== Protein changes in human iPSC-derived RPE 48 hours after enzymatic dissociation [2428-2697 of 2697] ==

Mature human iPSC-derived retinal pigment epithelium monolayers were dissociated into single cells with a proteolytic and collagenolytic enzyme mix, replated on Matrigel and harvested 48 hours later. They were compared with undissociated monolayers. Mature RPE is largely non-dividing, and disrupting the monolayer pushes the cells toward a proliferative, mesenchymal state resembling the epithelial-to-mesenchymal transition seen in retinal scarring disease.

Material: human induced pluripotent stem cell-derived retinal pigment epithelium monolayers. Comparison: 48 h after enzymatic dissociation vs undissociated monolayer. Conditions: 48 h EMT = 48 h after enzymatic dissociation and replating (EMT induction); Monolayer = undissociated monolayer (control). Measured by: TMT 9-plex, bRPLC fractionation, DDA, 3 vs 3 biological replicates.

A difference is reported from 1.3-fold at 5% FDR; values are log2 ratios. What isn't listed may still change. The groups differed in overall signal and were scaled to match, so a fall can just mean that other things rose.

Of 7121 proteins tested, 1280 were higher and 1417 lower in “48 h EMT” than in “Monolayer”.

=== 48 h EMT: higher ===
CCNDBP1 (Cyclin-D1-binding protein 1): +0.4, q=0.0003; KIAA0513 (Uncharacterized protein KIAA0513): +0.4, q=0.0001; CEP170 (Centrosomal protein of 170 kDa): +0.4, q=4e-06; KLC1 (Kinesin light chain 1): +0.4, q=4e-06; CIAPIN1 (Anamorsin): +0.4, q=3e-06; TXNDC9 (Thioredoxin domain-containing protein 9): +0.4, q=5e-06; UBQLN4 (Ubiquilin-4): +0.4, q=3e-06; GSTO1 (Glutathione S-transferase omega-1): +0.4, q=4e-06; MTHFD1 (C-1-tetrahydrofolate synthase, cytoplasmic): +0.4, q=5e-06; METTL8 (tRNA N(3)-cytidine methyltransferase METTL8, mitochondrial): +0.4, q=0.003; RWDD1 (RWD domain-containing protein 1): +0.4, q=4e-05; CDC16 (Cell division cycle protein 16 homolog): +0.4, q=4e-06; CAP1 (Adenylyl cyclase-associated protein 1): +0.4, q=5e-06; BID (BH3-interacting domain death agonist): +0.4, q=0.0001; ARMC8 (Armadillo repeat-containing protein 8): +0.4, q=5e-06; IFT25 (Intraflagellar transport protein 25 homolog): +0.4, q=0.0001; GPATCH11 (G patch domain-containing protein 11): +0.4, q=5e-06; RPS6 (Small ribosomal subunit protein eS6): +0.4, q=5e-06; SH3BP5 (SH3 domain-binding protein 5): +0.4, q=9e-06; VPS37A (Vacuolar protein sorting-associated protein 37A): +0.4, q=4e-06; UBL5 (Ubiquitin-like protein 5): +0.4, q=3e-05; DSG2 (Desmoglein-2): +0.4, q=5e-06.
CD2AP (CD2-associated protein): +0.4, q=5e-06; VTA1 (Vacuolar protein sorting-associated protein VTA1 homolog): +0.4, q=5e-06; FAF1 (FAS-associated factor 1): +0.4, q=6e-06; SNRPB2 (U2 small nuclear ribonucleoprotein B''): +0.4, q=5e-06; PRRC2A (Protein PRRC2A): +0.4, q=5e-06; RABGGTB (Geranylgeranyl transferase type-2 subunit beta): +0.4, q=4e-06; MRPL43 (Large ribosomal subunit protein mL43): +0.4, q=7e-06; ACSL3 (Fatty acid CoA ligase Acsl3): +0.4, q=6e-06; DENND2C/DENND2D (DENN domain-containing protein 2C): +0.4, q=0.0003; FXR1 (RNA-binding protein FXR1): +0.4, q=6e-06; NRBF2 (Nuclear receptor-binding factor 2): +0.4, q=0.004; NVL (Nuclear valosin-containing protein-like): +0.4, q=5e-06; GIGYF2 (GRB10-interacting GYF protein 2): +0.4, q=6e-06; LBR (Delta(14)-sterol reductase LBR): +0.4, q=1e-05; ATG4B (Cysteine protease ATG4B): +0.4, q=6e-06; NSA2 (Ribosome biogenesis protein NSA2 homolog): +0.4, q=3e-06; RNF114 (E3 ubiquitin-protein ligase RNF114): +0.4, q=6e-06; EIF3D (Eukaryotic translation initiation factor 3 subunit D): +0.4, q=5e-06; URGCP (Up-regulator of cell proliferation): +0.4, q=0.001; EIF4ENIF1 (Eukaryotic translation initiation factor 4E transporter): +0.4, q=5e-06; ACTN2 (Alpha-actinin-2): +0.4, q=6e-06; BZW2 (eIF5-mimic protein 1): +0.4, q=5e-06.
SNRNP70 (U1 small nuclear ribonucleoprotein 70 kDa): +0.4, q=5e-06; EFNB2 (Ephrin-B2): +0.4, q=8e-06; PPIE (Peptidyl-prolyl cis-trans isomerase E): +0.4, q=5e-06; TMPO (Lamina-associated polypeptide 2, isoform alpha): +0.4, q=5e-06; RIOX2 (Ribosomal oxygenase 2): +0.4, q=2e-05; JUP (Junction plakoglobin): +0.4, q=6e-06; DHX37 (Probable ATP-dependent RNA helicase DHX37): +0.4, q=6e-06; MBD3 (Methyl-CpG-binding domain protein 3): +0.4, q=4e-06; DUS2 (tRNA-dihydrouridine(20) synthase [NAD(P)+]-like): +0.4, q=7e-06; POLR1C (DNA-directed RNA polymerases I and III subunit RPAC1): +0.4, q=6e-06; BCL9L (B-cell CLL/lymphoma 9-like protein): +0.4, q=0.0005; ORC2 (Origin recognition complex subunit 2): +0.4, q=2e-05; FAM193B (Protein FAM193B): +0.4, q=3e-05; BOP1 (Ribosome biogenesis protein BOP1): +0.4, q=5e-06; YWHAB (14-3-3 protein beta/alpha): +0.4, q=6e-06; IKBKG (NF-kappa-B essential modulator): +0.4, q=7e-06; GCLM (Glutamate--cysteine ligase regulatory subunit): +0.4, q=7e-06; CEP85 (Centrosomal protein of 85 kDa): +0.4, q=6e-06; MGAT4B (Alpha-1,3-mannosyl-glycoprotein 4-beta-N-acetylglucosaminyltransferase B): +0.4, q=1e-05; STAM (Signal transducing adapter molecule 1): +0.4, q=6e-06; DHX36 (ATP-dependent DNA/RNA helicase DHX36): +0.4, q=6e-06; CEND1 (Cell cycle exit and neuronal differentiation protein 1): +0.4, q=2e-05.
HAUS4 (HAUS augmin-like complex subunit 4): +0.4, q=2e-05.

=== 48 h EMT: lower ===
SLC41A3 (Solute carrier family 41 member 3): -0.4, q=3e-05; VPS13A (Intermembrane lipid transfer protein VPS13A): -0.4, q=3e-06; LMAN2L (VIP36-like protein): -0.4, q=3e-06; INPP4A (Inositol polyphosphate-4-phosphatase type I A): -0.4, q=0.0002; TLR3 (Toll-like receptor 3): -0.4, q=0.002; AGTRAP (Type-1 angiotensin II receptor-associated protein): -0.4, q=3e-06; HSP90B1 (Endoplasmin): -0.4, q=3e-06; NDUFS3 (NADH dehydrogenase [ubiquinone] iron-sulfur protein 3, mitochondrial): -0.4, q=3e-06; MECR (Enoyl-[acyl-carrier-protein] reductase, mitochondrial): -0.4, q=3e-06; APLP2 (Amyloid beta precursor like protein 2): -0.4, q=9e-06; RTN1 (Reticulon-1): -0.4, q=3e-06.
SDHB (Succinate dehydrogenase [ubiquinone] iron-sulfur subunit, mitochondrial): -0.4, q=3e-06; CEMIP2 (Cell surface hyaluronidase CEMIP2): -0.4, q=2e-06; ZNF512 (Zinc finger protein 512): -0.4, q=3e-06; AK4 (Adenylate kinase 4, mitochondrial): -0.4, q=3e-06; PURB (Transcriptional regulator protein Pur-beta): -0.4, q=3e-06; ACOT13 (Acyl-coenzyme A thioesterase 13): -0.4, q=3e-06; NARS2 (Asparaginyl-tRNA synthetase): -0.4, q=7e-06; PSEN1 (Presenilin-1): -0.4, q=2e-06; PRKCB (Protein kinase C beta type): -0.4, q=3e-06; SLC4A4 (Electrogenic sodium bicarbonate cotransporter 1): -0.4, q=6e-05; MTNAP1 (Mitochondrial nucleoid-associated protein 1): -0.4, q=3e-05.
PCCB (Propionyl-CoA carboxylase beta chain, mitochondrial): -0.4, q=3e-06; MACROD1 (ADP-ribose glycohydrolase MACROD1): -0.4, q=1e-06; LPCAT2 (Lysophosphatidylcholine acyltransferase 2): -0.4, q=3e-06; SDF2L1 (Stromal cell-derived factor 2-like protein 1): -0.4, q=3e-06; ACOX2 (Peroxisomal acyl-coenzyme A oxidase 2): -0.4, q=3e-06; OMA1 (Metalloendopeptidase OMA1, mitochondrial): -0.4, q=0.0002; UQCRFS1 (Cytochrome b-c1 complex subunit Rieske, mitochondrial): -0.4, q=4e-06; OPHN1 (Oligophrenin-1): -0.4, q=2e-05; TMEM63B (Mechanosensitive cation channel TMEM63B): -0.4, q=3e-06; PGS1 (CDP-diacylglycerol--glycerol-3-phosphate 3-phosphatidyltransferase, mitochondrial): -0.4, q=7e-06; IAH1 (Isoamyl acetate-hydrolyzing esterase 1 homolog): -0.4, q=3e-06.
SLC25A26 (Mitochondrial S-adenosylmethionine carrier protein): -0.4, q=5e-05; SMTNL2 (Smoothelin-like protein 2): -0.4, q=0.003; SAMM50 (Sorting and assembly machinery component 50 homolog): -0.4, q=3e-06; PRKG1 (cGMP-dependent protein kinase 1): -0.4, q=3e-06; RNLS (Renalase): -0.4, q=0.0001; TMEM109 (Voltage-gated monoatomic cation channel TMEM109): -0.4, q=3e-06; BLOC1S3 (Biogenesis of lysosome-related organelles complex 1 subunit 3): -0.4, q=7e-06; MYH1 (Myosin-1): -0.4, q=4e-06; GALT (Galactose-1-phosphate uridylyltransferase): -0.4, q=3e-06; TTC19 (Tetratricopeptide repeat protein 19, mitochondrial): -0.4, q=6e-05; NDUFA8 (NADH dehydrogenase [ubiquinone] 1 alpha subcomplex subunit 8): -0.4, q=4e-06.
DPP4 (Dipeptidyl peptidase 4): -0.4, q=4e-06; TCEAL5 (Transcription elongation factor A protein-like 5): -0.4, q=0.001; IGSF8 (Immunoglobulin superfamily member 8): -0.4, q=4e-06; BOK (Bcl-2-related ovarian killer protein): -0.4, q=0.0006; SYNGR2 (Synaptogyrin-2): -0.4, q=0.0001; ITFG2 (KICSTOR complex protein ITFG2): -0.4, q=4e-06; PIKFYVE (1-phosphatidylinositol 3-phosphate 5-kinase): -0.4, q=4e-06; DIP2C (Disco-interacting protein 2 homolog C): -0.4, q=3e-06; TLCD4 (TLC domain-containing protein 4): -0.4, q=0.0002; SCRN2 (Secernin-2): -0.4, q=3e-06; MTIF3 (Translation initiation factor IF-3, mitochondrial): -0.4, q=4e-06.
HS2ST1 (Heparan sulfate 2-O-sulfotransferase 1): -0.4, q=3e-06; SLC25A12 (Electrogenic aspartate/glutamate antiporter SLC25A12, mitochondrial): -0.4, q=3e-06; CZIB (CXXC motif containing zinc binding protein): -0.4, q=4e-06; ASPH (Aspartyl/asparaginyl beta-hydroxylase): -0.4, q=4e-06; PCDHB2 (Protocadherin beta-2): -0.4, q=7e-06; PRKCD (Protein kinase C delta type): -0.4, q=4e-06; LOX (Protein-lysine 6-oxidase): -0.4, q=2e-05; RAB24 (Ras-related protein Rab-24): -0.4, q=3e-06; RRBP1 (Ribosome-binding protein 1): -0.4, q=3e-06; ATP6AP2 (Renin receptor): -0.4, q=4e-06; NDUFA3 (NADH dehydrogenase [ubiquinone] 1 alpha subcomplex subunit 3): -0.4, q=4e-06.
FN3K (Fructosamine-3-kinase): -0.4, q=4e-06; DIAPH2 (Protein diaphanous homolog 2): -0.4, q=4e-06; BBS1 (BBSome complex member BBS1): -0.4, q=8e-05; FAM120C (Constitutive coactivator of PPAR-gamma-like protein 2): -0.4, q=4e-06; SNTB2 (Beta-2-syntrophin): -0.4, q=4e-06; CRYZ (Quinone oxidoreductase): -0.4, q=3e-06; BPHL (Serine hydrolase BPHL): -0.4, q=3e-06; RCOR3 (REST corepressor 3): -0.4, q=9e-05; HACE1 (E3 ubiquitin-protein ligase HACE1): -0.4, q=4e-06; PALD1 (Paladin): -0.4, q=0.0002; SCLY (Selenocysteine lyase): -0.4, q=4e-06.
PTGR2 (Prostaglandin reductase 2): -0.4, q=3e-06; ISOC2 (Isochorismatase domain-containing protein 2): -0.4, q=4e-06; PLIN2 (Perilipin-2): -0.4, q=0.001; SERGEF (Secretion-regulating guanine nucleotide exchange factor): -0.4, q=1e-05; SIX3/SIX6 (Homeobox protein SIX3): -0.4, q=3e-06; MYL6B (Myosin light chain 6B): -0.4, q=4e-06; TLCD3A (TLC domain-containing protein 3A): -0.4, q=8e-06; ACOT9 (Acyl-coenzyme A thioesterase 9, mitochondrial): -0.4, q=4e-06; TPD52 (Tumor protein D52): -0.4, q=4e-06; MT-CO2 (Cytochrome c oxidase subunit 2): -0.4, q=4e-06; SLC25A20 (Mitochondrial carnitine/acylcarnitine carrier protein): -0.4, q=4e-06.
GDPD5 (Glycerophosphodiester phosphodiesterase domain-containing protein 5): -0.4, q=8e-05; VDAC1 (Non-selective voltage-gated ion channel VDAC1): -0.4, q=3e-06; DHRS7 (Dehydrogenase/reductase SDR family member 7): -0.4, q=4e-06; RNASEL (2-5A-dependent ribonuclease): -0.4, q=0.0001; SDC2 (Syndecan-2): -0.4, q=0.002; PRKACB (cAMP-dependent protein kinase catalytic subunit beta): -0.4, q=3e-06; MEGF8 (Multiple epidermal growth factor-like domains protein 8): -0.4, q=5e-06; RNF146 (E3 ubiquitin-protein ligase RNF146): -0.4, q=4e-05; CRAT (Carnitine O-acetyltransferase): -0.4, q=3e-06; LETMD1 (LETM1 domain-containing protein 1): -0.4, q=6e-05; SDK2 (Protein sidekick-2): -0.4, q=0.0001.
CUL9 (Cullin-9): -0.4, q=8e-06; SCAMP1 (Secretory carrier-associated membrane protein 1): -0.4, q=4e-06; ERP44 (Endoplasmic reticulum resident protein 44): -0.4, q=4e-06; CNNM4/CNNM2 (Metal transporter CNNM4): -0.4, q=0.0003; SYNPO2 (Synaptopodin-2): -0.4, q=6e-06; MISP3 (Uncharacterized protein MISP3): -0.4, q=0.0001; ATP5MK (ATP synthase F(0) complex subunit k, mitochondrial): -0.4, q=3e-06; CHST11/CHST13/CHST12 (Carbohydrate sulfotransferase 11): -0.4, q=0.0004; TSPAN14 (Tetraspanin-14): -0.4, q=4e-06; TMED5 (Transmembrane emp24 domain-containing protein 5): -0.4, q=4e-06; TJP3 (Tight junction protein ZO-3): -0.4, q=2e-06.
SLC45A4 (Solute carrier family 45 member 4): -0.4, q=0.0006; YIPF1 (Protein YIPF1): -0.4, q=0.001; RFX5 (DNA-binding protein RFX5): -0.4, q=0.0003; OSBPL2 (Oxysterol-binding protein-related protein 2): -0.4, q=2e-06; ASPSCR1 (Tether containing UBX domain for GLUT4): -0.4, q=5e-06; SNX30 (Sorting nexin-30): -0.4, q=5e-06; AGPAT3 (1-acyl-sn-glycerol-3-phosphate acyltransferase gamma): -0.4, q=4e-06; PPA2 (Inorganic pyrophosphatase 2, mitochondrial): -0.4, q=5e-06; TMED2 (Transmembrane emp24 domain-containing protein 2): -0.4, q=5e-06; MPV17 (Mitochondrial inner membrane protein Mpv17): -0.4, q=4e-06; HDHD2 (Haloacid dehalogenase-like hydrolase domain-containing protein 2): -0.4, q=5e-06.
TMED9 (Transmembrane emp24 domain-containing protein 9): -0.4, q=5e-06; B4GALT4 (Beta-1,4-galactosyltransferase 4): -0.4, q=0.0002; NDUFB11 (NADH dehydrogenase [ubiquinone] 1 beta subcomplex subunit 11, mitochondrial): -0.4, q=1e-05; PRDX5 (Peroxiredoxin-5, mitochondrial): -0.4, q=5e-06; HYI (Putative hydroxypyruvate isomerase): -0.4, q=5e-06; AGPAT1 (1-acyl-sn-glycerol-3-phosphate acyltransferase alpha): -0.4, q=3e-05; ALDH2 (Aldehyde dehydrogenase, mitochondrial): -0.4, q=5e-06; DMD (Dystrophin): -0.4, q=5e-06; NDUFS6 (NADH dehydrogenase [ubiquinone] iron-sulfur protein 6, mitochondrial): -0.4, q=5e-06; CDIPT (CDP-diacylglycerol--inositol 3-phosphatidyltransferase): -0.4, q=5e-06; MAPDA (N6-Methyl-AMP deaminase): -0.4, q=0.0001.
PDIA3 (Protein disulfide-isomerase A3): -0.4, q=5e-06; PON2 (Serum paraoxonase/arylesterase 2): -0.4, q=4e-06; C1orf226 (Uncharacterized protein C1orf226): -0.4, q=0.0001; ARID1B (AT-rich interactive domain-containing protein 1B): -0.4, q=5e-06; SS18L1 (Calcium-responsive transactivator): -0.4, q=3e-05; SPNS2 (Sphingosine-1-phosphate transporter SPNS2): -0.4, q=4e-06; GGCX (Vitamin K-dependent gamma-carboxylase): -0.4, q=4e-06; CCDC28A (Coiled-coil domain-containing protein 28A): -0.4, q=0.0001; MYO1D (Unconventional myosin-Id): -0.4, q=4e-06; HMGN2 (Non-histone chromosomal protein HMG-17): -0.4, q=0.004; CPS1 (Carbamoyl-phosphate synthase [ammonia], mitochondrial): -0.4, q=5e-06.
SMIM20 (Small integral membrane protein 20): -0.4, q=8e-06; CYC1 (Cytochrome c1, heme protein, mitochondrial): -0.4, q=5e-06; SFXN1 (Sideroflexin-1): -0.4, q=5e-06; GSTT2B/GSTT2 (Glutathione S-transferase theta-2B): -0.4, q=5e-06; SFXN3 (Sideroflexin-3): -0.4, q=5e-06; LMOD1 (Leiomodin-1): -0.4, q=5e-06; SUMF2 (Inactive C-alpha-formylglycine-generating enzyme 2): -0.4, q=5e-06; SUCLA2 (Succinate--CoA ligase [ADP-forming] subunit beta, mitochondrial): -0.4, q=5e-06; DYNC1I1 (Cytoplasmic dynein 1 intermediate chain 1): -0.4, q=7e-06; C8orf82 (UPF0598 protein C8orf82): -0.4, q=5e-06; MAN2A2 (Alpha-mannosidase 2x): -0.4, q=2e-05.
CASKIN1 (Caskin-1): -0.4, q=0.0002; GLOD4 (Glyoxalase domain-containing protein 4): -0.4, q=5e-06; ALDH3B1 (Aldehyde dehydrogenase family 3 member B1): -0.4, q=8e-05; HS1BP3 (HCLS1-binding protein 3): -0.4, q=5e-06; TBC1D8B (TBC1 domain family member 8B): -0.4, q=3e-06; CCS (Copper chaperone for superoxide dismutase): -0.4, q=5e-06; FUNDC2 (FUN14 domain-containing protein 2): -0.4, q=5e-06; CCDC93 (Coiled-coil domain-containing protein 93): -0.4, q=5e-06; MGST3 (Glutathione S-transferase 3, mitochondrial): -0.4, q=2e-05; KCTD18 (BTB/POZ domain-containing protein KCTD18): -0.4, q=2e-05; UNK (RING finger protein unkempt homolog): -0.4, q=5e-06.
ABI2 (Abl interactor 2): -0.4, q=0.003; GPD1 (Glycerol-3-phosphate dehydrogenase [NAD(+)], cytoplasmic): -0.4, q=5e-06; WDR59 (GATOR2 complex protein WDR59): -0.4, q=6e-06; RAB6A (Ras-related protein Rab-6A): -0.4, q=5e-06; APMAP (Adipocyte plasma membrane-associated protein): -0.4, q=6e-06; TCTN1 (Tectonic-1): -0.4, q=0.0003; EPB41L3 (Band 4.1-like protein 3): -0.4, q=4e-06; MPDZ (Multiple PDZ domain protein): -0.4, q=5e-06; MIA2 (Melanoma inhibitory activity protein 2): -0.4, q=6e-06; CRELD2 (Protein disulfide isomerase CRELD2): -0.4, q=5e-06; TRIM2 (Tripartite motif-containing protein 2): -0.4, q=6e-06.
RUFY3 (Protein RUFY3): -0.4, q=6e-06; RDH10 (Retinol dehydrogenase 10): -0.4, q=4e-06; TLK1 (Serine/threonine-protein kinase tousled-like 1): -0.4, q=0.0005; ANXA4 (Annexin A4): -0.4, q=3e-06; HSD17B14 (L-fucose dehydrogenase): -0.4, q=6e-06; CMAS (N-acylneuraminate cytidylyltransferase): -0.4, q=6e-06; ADPGK (ADP-dependent glucokinase): -0.4, q=6e-06; LAMTOR1 (Ragulator complex protein LAMTOR1): -0.4, q=6e-06; RBBP9 (Serine hydrolase RBBP9): -0.4, q=4e-06; GATM (Glycine amidinotransferase, mitochondrial): -0.4, q=6e-06; PTPRM (Receptor-type tyrosine-protein phosphatase mu): -0.4, q=3e-05.
ZZEF1 (Zinc finger ZZ-type and EF-hand domain-containing protein 1): -0.4, q=6e-06; REEP3 (Receptor expression-enhancing protein 3): -0.4, q=0.002; BLOC1S1 (Biogenesis of lysosome-related organelles complex 1 subunit 1): -0.4, q=4e-06; MAZ (Myc-associated zinc finger protein): -0.4, q=0.0002; VAMP2 (Vesicle-associated membrane protein 2): -0.4, q=6e-06; FAM171A1 (Protein FAM171A1): -0.4, q=0.0003; LAMTOR4 (Ragulator complex protein LAMTOR4): -0.4, q=5e-06; CD81 (CD81 antigen): -0.4, q=6e-06; GPI (Glucose-6-phosphate isomerase): -0.4, q=5e-06; MPP7 (MAGUK p55 subfamily member 7): -0.4, q=4e-06; PGRMC1 (Membrane-associated progesterone receptor component 1): -0.4, q=1e-05.
SPHK2 (Sphingosine kinase 2): -0.4, q=0.001; SELENOW (Selenoprotein W): -0.4, q=5e-06; ELFN1 (Protein ELFN1): -0.4, q=0.008; MIF (Macrophage migration inhibitory factor): -0.4, q=4e-06; TMEM68 (DGAT1/2-independent enzyme synthesizing storage lipids): -0.4, q=7e-06.